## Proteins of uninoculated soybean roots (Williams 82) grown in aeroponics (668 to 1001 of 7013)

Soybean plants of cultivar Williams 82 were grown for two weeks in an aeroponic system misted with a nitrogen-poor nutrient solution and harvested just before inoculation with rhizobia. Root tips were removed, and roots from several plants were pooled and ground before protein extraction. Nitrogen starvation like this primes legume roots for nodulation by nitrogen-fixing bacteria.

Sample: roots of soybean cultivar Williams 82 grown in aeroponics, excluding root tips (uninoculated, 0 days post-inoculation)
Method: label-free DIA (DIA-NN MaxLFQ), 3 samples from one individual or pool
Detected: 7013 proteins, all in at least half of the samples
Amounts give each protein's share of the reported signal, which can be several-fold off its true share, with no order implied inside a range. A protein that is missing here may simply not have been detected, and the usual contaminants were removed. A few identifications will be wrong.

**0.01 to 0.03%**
Symbol	Description
A0A0R0EG72	Altered inheritance of mitochondria protein 32
A0A0R0F8Z5	Xylose isomerase
A0A0R0FB78	Enoyl-ACP reductase
A0A0R0HDU0	Isopropylmalate dehydrogenase-like domain-containing protein
A0A0R0I0I4	GST N-terminal domain-containing protein
A0A0R0ITT2	FAS1 domain-containing protein
A0A0R0K0Z8	Eukaryotic peptide chain release factor GTP-binding subunit
ACX1	Acyl-coenzyme A oxidase
ALDH2B1	Aldehyde dehydrogenase domain-containing protein
ALDH2B8	Aldehyde dehydrogenase domain-containing protein
C6SW27	Acyl carrier protein
C6SWA7	Small ubiquitin-related modifier
C6T294	Mitochondrial import inner membrane translocase subunit
C6TJB3	Nucleosome assembly protein
C6TLF4	RRM domain-containing protein
CHS7	Chalcone synthase 7
COX2	Cytochrome c oxidase subunit 2, mitochondrial
CYP81E11	Cytochrome P450 monooxygenase CYP81E11
EF1BGAMMA4	EF1Bgamma class glutathione S-transferase
EU3	CobW/HypB/UreG nucleotide-binding domain-containing protein
GBP	Glucan endo-1,3-beta-D-glucosidase
GLYI-4	Lactoylglutathione lyase
GLYMA_01G164300	3-dehydroquinate synthase
GLYMA_02G036300	ATP citrate synthase
GLYMA_02G199700	UBC core domain-containing protein
GLYMA_02G304200	phosphopyruvate hydratase
GLYMA_03G168700	S-(hydroxymethyl)glutathione dehydrogenase
GLYMA_03G222100	Uncharacterized protein
GLYMA_04G012400	UspA domain-containing protein
GLYMA_04G040000	Acetyltransferase
GLYMA_04G221300	Superoxide dismutase
GLYMA_04G226900	Large ribosomal subunit protein uL6 alpha-beta domain-containing protein
GLYMA_05G105800	Uncharacterized protein
GLYMA_06G011000	40S ribosomal protein S25
GLYMA_06G133300	Cytochrome b5 heme-binding domain-containing protein
GLYMA_06G170300	Purple acid phosphatase
GLYMA_06G269400	Trafficking protein particle complex subunit
GLYMA_06G270000	Phytocyanin domain-containing protein
GLYMA_07G028000	CTLH domain-containing protein
GLYMA_07G141500	Bifunctional inhibitor/plant lipid transfer protein/seed storage helical domain-containing protein
GLYMA_07G225500	Uncharacterized protein
GLYMA_08G017500	Plectin/eS10 N-terminal domain-containing protein
GLYMA_08G050100	T-complex protein 1 subunit delta
GLYMA_08G115800	14-3-3 domain-containing protein
GLYMA_09G004300	Lactoylglutathione lyase
GLYMA_09G134500	C2 domain-containing protein
GLYMA_09G171600	Annexin
GLYMA_09G203500	phosphoenolpyruvate carboxykinase (ATP)
GLYMA_10G039000	Succinate--CoA ligase
GLYMA_10G069800	Lysine--tRNA ligase
GLYMA_10G184900	Peptidase M20 dimerisation domain-containing protein
GLYMA_11G027000	Hydroxymethylglutaryl-CoA synthase
GLYMA_11G035200	Acyl-coenzyme A oxidase
GLYMA_11G078700	3-dehydroquinate synthase
GLYMA_11G093200	assimilatory sulfite reductase (ferredoxin)
GLYMA_11G152400	NAD(P)H dehydrogenase (quinone)
GLYMA_11G208000	Uncharacterized protein
GLYMA_12G010300	Ancestral coatomer element 1 Sec16/Sec31 domain-containing protein
GLYMA_12G181400	C2H2-type domain-containing protein
GLYMA_12G226400	Uncharacterized protein
GLYMA_13G111600	DUF985 domain-containing protein
GLYMA_13G158200	Phytocyanin domain-containing protein
GLYMA_15G073200	Stress-related protein
GLYMA_15G148900	TCTP domain-containing protein
GLYMA_15G262100	Phosphoglycerate kinase
GLYMA_15G267100	Small ribosomal subunit protein uS2
GLYMA_16G001800	Ras-related protein RABA2a
GLYMA_16G023700	Importin N-terminal domain-containing protein
GLYMA_16G033300	UDP-glycosyltransferases domain-containing protein
GLYMA_16G037900	Uncharacterized protein
GLYMA_16G142600	V-type proton ATPase subunit H
GLYMA_16G166600	Uncharacterized protein
GLYMA_17G087500	SOUL heme-binding protein
GLYMA_17G127100	PCI domain-containing protein
GLYMA_17G185600	ATP synthase protein MI25
GLYMA_18G196000	acetyl-CoA carboxytransferase
GLYMA_18G242300	isopentenyl-diphosphate Delta-isomerase
GLYMA_18G300600	Ras-related protein RABA5d-like
GLYMA_19G190900	phosphopyruvate hydratase
GLYMA_20G015100	Carboxypeptidase
GLYMA_20G072400	Uricase
GLYMA_20G089400	Eukaryotic translation initiation factor 3 subunit M
GLYMA_20G150200	Acireductone dioxygenase
GLYMA_U025900	PPM-type phosphatase domain-containing protein
GmIF7MaT	Malonyl-CoA:isoflavone 7-O-glucoside-6''-O-malonyltransferase
GmPDIM	Protein disulfide isomerase family
GmSGT2	Soyasapogenol B glucuronide galactosyltransferase
GSA1	Glutamate-1-semialdehyde 2,1-aminomutase, chloroplastic
HSP70	Heat shock 70 kDa protein
I1JTZ0	Aminopeptidase
I1JZR6	Aldehyde dehydrogenase domain-containing protein
I1K8S5	ER membrane protein complex subunit 7 beta-sandwich domain-containing protein
I1KG02	Methylenetetrahydrofolate reductase
I1L8U0	t-SNARE coiled-coil homology domain-containing protein
I1LDR2	Tubulin beta chain
I1LTA4	EF1Bgamma class glutathione S-transferase
I1LVJ0	S-adenosylmethionine synthase
I1MPM3	tripeptidyl-peptidase II
LEA-2	Late-embryogenesis abundant protein 2
LOC100127429	Sucrose-phosphate synthase
LOC100170726	Peroxisomal short-chain dehydrogenase/reductase family protein
LOC100305501	Remorin C-terminal domain-containing protein
LOC100305530	Small nuclear ribonucleoprotein G
LOC100305558	Peptide-methionine (R)-S-oxide reductase
LOC100305583	60S ribosomal protein L31
LOC100305603	CMP/dCMP-type deaminase domain-containing protein
LOC100305723	NADH dehydrogenase [ubiquinone] 1 beta subcomplex subunit 9
LOC100305912	60S ribosomal protein L11
LOC100305936	Large ribosomal subunit protein uL15/eL18 domain-containing protein
LOC100306158	Proteasome subunit beta
LOC100306364	CBS domain-containing protein
LOC100306401	60S ribosomal protein L32-1
LOC100306590	Glutathione peroxidase
LOC100499720	TRASH domain-containing protein
LOC100499869	Phytocyanin domain-containing protein
LOC100499879	Thioredoxin domain-containing protein
LOC100499921	Ribosomal eL28/Mak16 domain-containing protein
LOC100499948	Ribosomal protein/NADH dehydrogenase domain-containing protein
LOC100500267	Uncharacterized protein
LOC100500327	ACB domain-containing protein
LOC100527034	Glutathione peroxidase
LOC100527097	Bet v I/Major latex protein domain-containing protein
LOC100527120	Bifunctional inhibitor/plant lipid transfer protein/seed storage helical domain-containing protein
LOC100527559	Uncharacterized protein
LOC100527579	Ubiquitin-like domain-containing protein
LOC100527680	40S ribosomal protein S7
LOC100775446	Peptidase A1 domain-containing protein
LOC100776102	STI1 domain-containing protein
LOC100776274	Glycosyltransferase
LOC100776354	40S ribosomal protein S27
LOC100776446	Aminotransferase class I/classII domain-containing protein
LOC100776777	Acetyl-CoA C-acetyltransferase
LOC100776863	spermidine synthase
LOC100776864	NAD(P)-binding domain-containing protein
LOC100777078	26S proteasome non-ATPase regulatory subunit 2 homolog
LOC100777528	Glycine cleavage system P protein
LOC100777628	RNA helicase
LOC100777733	Peroxidase
LOC100777821	RRM domain-containing protein
LOC100778103	Peptidase C1A papain C-terminal domain-containing protein
LOC100778188	Aminomethyltransferase
LOC100778196	Ig-like domain-containing protein
LOC100778397	Strictosidine synthase conserved region domain-containing protein
LOC100778473	Glutathione synthetase
LOC100778568	FAD-binding PCMH-type domain-containing protein
LOC100779302	Histone-binding protein RBBP4 N-terminal domain-containing protein
LOC100779355	Phosphoserine aminotransferase
LOC100779808	Oxysterol-binding protein
LOC100779857	Acyl-activating enzyme 5, peroxisomal
LOC100779956	KOW domain-containing protein
LOC100779976	Histidine kinase/HSP90-like ATPase domain-containing protein
LOC100780020	Importin subunit alpha
LOC100780377	oligopeptidase A
LOC100780410	TBCC domain-containing protein 1
LOC100780764	NAD-dependent epimerase/dehydratase domain-containing protein
LOC100780778	ATP synthase F1 complex delta/epsilon subunit N-terminal domain-containing protein
LOC100780824	Adenylyl cyclase-associated protein
LOC100781128	peptidylprolyl isomerase
LOC100781743	RNA helicase
LOC100781785	Protein kinase domain-containing protein
LOC100782001	Succinate--CoA ligase
LOC100782279	Serine/threonine-protein phosphatase
LOC100782403	Uncharacterized protein
LOC100782598	Eukaryotic translation initiation factor 3 subunit A
LOC100782688	Aconitase A/isopropylmalate dehydratase small subunit swivel domain-containing protein
LOC100782717	K Homology domain-containing protein
LOC100783333	Uncharacterized protein
LOC100783650	AAA+ ATPase domain-containing protein
LOC100783902	Glyceraldehyde-3-phosphate dehydrogenase
LOC100784442	Polyadenylate-binding protein
LOC100784862	T-complex protein 1 subunit eta
LOC100785914	STI1 domain-containing protein
LOC100785990	ADP/ATP translocase
LOC100786574	Fe2OG dioxygenase domain-containing protein
LOC100786598	Tubulin alpha chain
LOC100786939	Adenosylhomocysteinase
LOC100787551	ATP citrate synthase
LOC100787662	Uncharacterized protein
LOC100788328	NAD(P)H dehydrogenase (quinone)
LOC100788475	AAA+ ATPase domain-containing protein
LOC100789133	NADH dehydrogenase [ubiquinone] 1 alpha subcomplex subunit 13
LOC100789135	Importin subunit alpha
LOC100789257	acetate--CoA ligase
LOC100789291	Ferredoxin--NADP reductase, chloroplastic
LOC100789362	Coatomer subunit gamma
LOC100789864	FAD dependent oxidoreductase domain-containing protein
LOC100789900	transaldolase
LOC100790223	Protein disulfide-isomerase
LOC100790263	phosphoribosylformylglycinamidine cyclo-ligase
LOC100790275	AB hydrolase-1 domain-containing protein
LOC100790425	26S proteasome non-ATPase regulatory subunit 1 homolog
LOC100790578	Uncharacterized protein
LOC100790622	Fe2OG dioxygenase domain-containing protein
LOC100790762	Enoyl reductase (ER) domain-containing protein
LOC100791083	Protein transport protein Sec24-like
LOC100791126	AB hydrolase-1 domain-containing protein
LOC100791414	Peroxidase
LOC100791439	L-gulonolactone oxidase
LOC100791799	FAD-binding PCMH-type domain-containing protein
LOC100792337	Protein CutA, chloroplastic
LOC100792563	CN hydrolase domain-containing protein
LOC100792750	glycerophosphodiester phosphodiesterase
LOC100792786	FAS1 domain-containing protein
LOC100793134	VHS domain-containing protein
LOC100793264	Aconitate hydratase
LOC100793480	PCI domain-containing protein
LOC100794284	Subtilisin-like protease
LOC100794368	UDP-glucose 6-dehydrogenase
LOC100794600	Alpha-dioxygenase 1
LOC100794803	Aconitate hydratase
LOC100795029	allantoinase
LOC100795325	Uncharacterized protein
LOC100796103	6-phosphogluconate dehydrogenase, decarboxylating
LOC100796508	BSD domain-containing protein
LOC100796947	folate gamma-glutamyl hydrolase
LOC100797019	Phospho-2-dehydro-3-deoxyheptonate aldolase
LOC100797105	S5 DRBM domain-containing protein
LOC100797149	Annexin
LOC100797508	Coatomer subunit beta'
LOC100797652	Tubulin beta chain
LOC100797842	Cysteine proteinase inhibitor
LOC100797925	Pyrophosphate--fructose 6-phosphate 1-phosphotransferase subunit beta
LOC100798090	Uncharacterized protein
LOC100798328	Branched-chain-amino-acid aminotransferase
LOC100798346	dynamin GTPase
LOC100798636	Heat shock cognate 70 kDa protein
LOC100799344	Malic enzyme
LOC100799487	beta-fructofuranosidase
LOC100799923	Enoyl reductase (ER) domain-containing protein
LOC100800050	Isopropylmalate dehydrogenase-like domain-containing protein
LOC100800706	Metal-dependent protein hydrolase
LOC100800863	Pyrophosphate--fructose 6-phosphate 1-phosphotransferase subunit alpha
LOC100801288	Tryptophan synthase
LOC100801491	RRM domain-containing protein
LOC100801514	BZIP domain-containing protein
LOC100801562	RRM domain-containing protein
LOC100801580	Uncharacterized protein
LOC100802075	NTF2 domain-containing protein
LOC100802258	tryptophan synthase
LOC100802887	Lipoxygenase
LOC100802888	Uncharacterized protein
LOC100802984	Remorin C-terminal domain-containing protein
LOC100803004	PB1 domain-containing protein
LOC100803376	TOG domain-containing protein
LOC100803655	Alkaline/neutral invertase
LOC100803679	Uncharacterized protein
LOC100803687	Probable 6-phosphogluconolactonase
LOC100803713	fructokinase
LOC100803720	PCI domain-containing protein
LOC100803796	Eukaryotic translation initiation factor 3 subunit A
LOC100804064	asparagine--tRNA ligase
LOC100804561	Bulb-type lectin domain-containing protein
LOC100804924	Protein disulfide-isomerase
LOC100805073	Uncharacterized protein
LOC100805445	Importin N-terminal domain-containing protein
LOC100805631	E2 ubiquitin-conjugating enzyme
LOC100805754	Gamma-interferon-inducible lysosomal thiol reductase
LOC100806067	Cell division cycle protein 48 homolog
LOC100806082	serine--tRNA ligase
LOC100806381	Serine protease EDA2
LOC100806500	NADP-dependent oxidoreductase domain-containing protein
LOC100806710	Uncharacterized protein
LOC100806753	Fructan 6-exohydrolase
LOC100806761	Sucrose synthase
LOC100807717	Uncharacterized protein
LOC100807752	Dynamin-related protein 3A
LOC100807846	HP domain-containing protein
LOC100808070	Oxysterol-binding protein
LOC100808412	Carboxypeptidase
LOC100808526	Alpha-glucosidase
LOC100809006	Band 7 domain-containing protein
LOC100809769	SKP1-like protein
LOC100809809	3-oxoacyl-[acyl-carrier-protein] reductase
LOC100809968	HP domain-containing protein
LOC100810476	glycine--tRNA ligase
LOC100810595	Calnexin
LOC100810990	Complex III subunit II
LOC100811217	Uncharacterized protein
LOC100811548	Uncharacterized protein
LOC100811720	Large ribosomal subunit protein uL6 N-terminal domain-containing protein
LOC100811958	Prohibitin
LOC100812491	Enoyl reductase (ER) domain-containing protein
LOC100812652	threonine--tRNA ligase
LOC100812707	Uncharacterized protein
LOC100812952	Serine hydroxymethyltransferase
LOC100813165	RRM domain-containing protein
LOC100813170	40S ribosomal protein S8
LOC100813197	palmitoyl-CoA hydrolase
LOC100813308	NmrA-like domain-containing protein
LOC100813417	ABC transporter domain-containing protein
LOC100813467	NAD-dependent epimerase/dehydratase domain-containing protein
LOC100813501	Obg-like ATPase 1
LOC100813891	Aspergillus nuclease S1
LOC100814379	PCI domain-containing protein
LOC100814402	Uncharacterized protein
LOC100814518	Chorismate synthase
LOC100814594	VWFA domain-containing protein
LOC100814656	Fibrillarin
LOC100814841	Dirigent protein
LOC100815790	MEMO1-like protein
LOC100816288	Uncharacterized protein
LOC100816527	Cystatin domain-containing protein
LOC100816539	Ig-like domain-containing protein
LOC100816984	Dehydrin
LOC100817016	PCI domain-containing protein
LOC100817130	Purple acid phosphatase
LOC100817168	Glucosidase II subunit alpha
LOC100817195	CN hydrolase domain-containing protein
LOC100817371	MPN domain-containing protein
LOC100817943	60S ribosomal protein L27
LOC100818012	Ubiquitin receptor RAD23
LOC100818188	3-hydroxyisobutyryl-CoA hydrolase
LOC100818300	RRM domain-containing protein
LOC100818572	phosphoribosylformylglycinamidine synthase
LOC100818678	Uncharacterized protein
LOC100819216	Uncharacterized protein
LOC100819533	arginine--tRNA ligase
LOC100819556	ADP/ATP translocase
LOC100819911	glucan endo-1,3-beta-D-glucosidase
LOC100820255	Clathrin light chain
LOC100820359	Uncharacterized protein
LOC100820546	Chaperonin CPN60-2, mitochondrial
LOC102659434	Fe2OG dioxygenase domain-containing protein
LOC106795490	BED-type domain-containing protein
LOC547792	Aspartate aminotransferase
LOC547864	Phosphoinositide phospholipase C
nad9	NADH dehydrogenase [ubiquinone] iron-sulfur protein 3
PAL2.2	Phenylalanine ammonia-lyase
PAO1	Amine oxidase
PIP1-8	Aquaporin PIP1-8
SAD1	Acyl-[acyl-carrier-protein] desaturase
SGF14P	14-3-3-like protein
SODB	Superoxide dismutase [Fe], chloroplastic
USP1	UDP-sugar pyrophosphorylase 1